**PP2AA1, Serine/threonine-protein phosphatase 2A 65 kDa regulatory subunit A alpha isoform in Arabidopsis thaliana**

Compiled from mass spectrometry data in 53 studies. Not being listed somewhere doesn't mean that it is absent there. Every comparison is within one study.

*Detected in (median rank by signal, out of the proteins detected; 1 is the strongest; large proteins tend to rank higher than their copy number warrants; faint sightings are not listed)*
  leaf epidermis [rank 460 of 3700 (1 study)]
  leaf epidermis (Arabidopsis thaliana with Fusarium graminearum) [rank 520 of 3600 (1 study)]
  root [rank 660 of 5700 (6 studies, 340 to 930)]
  whole plant [rank 640 of 4600 (5 studies, 450 to 1900)]
  shoot [rank 740 of 4400 (5 studies, 330 to 1200)]
  seed [rank 1100 of 7800 (1 study)]
  seedling [rank 970 of 4000 (15 studies, middle half 790 to 1200)]
  cell suspension culture [rank 1200 of 4800 (1 study)]
  seedling (Arabidopsis thaliana with Actinacidiphila cocklensis) [rank 890 of 2400 (1 study)]
  rosette [rank 1000 of 3100 (4 studies, 280 to 1400)]
  seedling (Arabidopsis thaliana with Actinacidiphila bryophytorum) [rank 970 of 2400 (1 study)]
  leaf [rank 1100 of 2600 (11 studies, middle half 940 to 1300)]
  cultured cells [rank 1300 of 3500 (3 studies, 670 to 1800)]
  mature pollen [rank 2000 of 3700 (1 study)]

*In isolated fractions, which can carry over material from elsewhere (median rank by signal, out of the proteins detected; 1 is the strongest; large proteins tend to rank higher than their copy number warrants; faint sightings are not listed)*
  seed, polysomes [rank 400 of 5300 (1 study)]
  cell suspension culture, soluble fraction [rank 620 of 6000 (1 study)]
  seed, monosomes [rank 960 of 6300 (1 study)]
  inflorescence, nuclei-enriched extract [rank 910 of 3200 (1 study)]

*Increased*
  seeds of Arabidopsis thaliana accession Cvi-0 | imbibed (48 h) vs after-ripened seeds, monosomal fraction | 1.9x (n=3)

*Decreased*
  seeds of Arabidopsis thaliana accession Cvi-0 vs seeds of Arabidopsis thaliana accession Col-0 | Cvi-0 vs Col-0, imbibed seeds, monosomal fraction | 2.7x (n=3)
  seeds of Arabidopsis thaliana accession Cvi-0 vs seeds of Arabidopsis thaliana accession Col-0 | Cvi-0 vs Col-0, imbibed seeds, polysomal fraction | 3x (n=3)
  whole Arabidopsis thaliana plants | var1-1 mutant vs wild type, under cold stress at 12 °C | 1.5x (n=3)

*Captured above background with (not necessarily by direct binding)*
  anti-GFP pull-downs from nuclei-enriched leaf fractions of Arabidopsis thaliana plants infiltrated with Pseudomonas syringae pv. tomato DC3000 avrRps4 | EDS1-YFP pull-down vs TRB1-GFP pull-down | 3.9x (n=4)
  anti-GFP pull-downs from Arabidopsis thaliana seedlings | GFP-FREE1 pull-down vs GFP alone | quantified only in GFP-FREE1 (n=3)
  anti-GFP pull-downs from three-week-old Arabidopsis thaliana plants | SWP73B-YFP pull-down vs YFP-only control | 2.7x (n=6)